# Adnp – Activity-dependent neuroprotector homeobox protein, Rattus norvegicus

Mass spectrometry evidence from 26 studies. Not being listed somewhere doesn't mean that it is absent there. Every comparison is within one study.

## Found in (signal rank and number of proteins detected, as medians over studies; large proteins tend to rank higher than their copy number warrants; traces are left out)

- heart primordium; no. 860 of 7200 (1 study)
- primitive heart tube; no. 940 of 7100 (1 study)
- INS-1 832/13 cells; no. 820 of 3200 (1 study)
- INS-1 cells; no. 1200 of 5000 (1 study)
- Sertoli cells; no. 1300 of 4400 (1 study)
- thymus; no. 1200 of 3800 (1 study)
- spinal cord; no. 1600 of 6000 (2 studies, 860 to 2400)
- INS-1E cells; no. 1700 of 6300 (2 studies, 1400 to 2000)
- neurointermediate lobe of pituitary; no. 2100 of 7400 (2 studies, 1900 to 2300)
- spermatocytes; no. 1600 of 4300 (1 study)
- atrial cardiomyocytes; no. 1800 of 4400 (1 study)
- astrocytes; no. 1900 of 3700 (1 study)
- spermatids; no. 2100 of 4200 (1 study)
- cortical neurons; no. 2200 of 4700 (1 study)
- bone marrow mesenchymal stromal cells; no. 2900 of 7300 (1 study)
- cultured neuronal cells; no. 2900 of 6300 (1 study)
- PC12 cells; no. 2200 of 3600 (1 study)
- lateral septum; no. 2400 of 3800 (1 study)
- kidney; no. 4100 of 7600 (2 studies, 2900 to 5200)
- NR8383 cells; no. 3700 of 6000 (1 study)
- hippocampus; no. 4900 of 8500 (2 studies, 4500 to 5300)
- heart; no. 4400 of 6700 (1 study)

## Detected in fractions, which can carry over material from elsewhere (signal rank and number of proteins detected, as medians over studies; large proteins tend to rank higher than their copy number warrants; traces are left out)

- INS-1E cells, nucleus; no. 350 of 9300 (1 study)
- forebrain, nucleus; no. 240 of 850 (1 study)
- INS-1E cells, membranes; no. 2700 of 9300 (1 study)

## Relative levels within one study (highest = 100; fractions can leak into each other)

- fractions of INS-1E cells: nucleus 100, whole 7, membranes 4, cytoplasm 1

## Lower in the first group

- cryoapplication spinal cord injury site vs intact (15 h), in spinal cord of adult Sprague-Dawley rats: 1.8-fold (n=2)

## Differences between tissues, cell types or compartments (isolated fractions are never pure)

- cytoplasm vs total lysate, in Rattus norvegicus INS-1E cells: 20-fold lower (n=3)
- membrane fraction vs total lysate, in Rattus norvegicus INS-1E cells: 2.2-fold lower (n=3)
- nucleus vs total lysate, in Rattus norvegicus INS-1E cells: 12-fold higher (n=3)

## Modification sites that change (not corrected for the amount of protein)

- S971 phosphorylation (Q9JKL8): DNP vs untreated, in differentiated rat L6 myotubes: 1.6-fold higher (n=4)
- S971 phosphorylation (Q9JKL8): hyperosmotic stress vs untreated, in differentiated rat L6 myotubes: 3-fold higher (n=3)
- S979 phosphorylation (Q9JKL8): hyperosmotic stress vs untreated, in differentiated rat L6 myotubes: 1.7-fold higher (n=3)